== Apis mellifera Major royal jelly protein 4 (Mrjp4) ==

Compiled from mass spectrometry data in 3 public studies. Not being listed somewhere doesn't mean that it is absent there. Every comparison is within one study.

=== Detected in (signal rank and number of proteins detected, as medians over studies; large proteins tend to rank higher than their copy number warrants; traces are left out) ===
  venom; rank 98 of 450 (1 study)
  antenna; rank 220 of 380 (1 study)
  whole body; rank 700 of 1700 (1 study)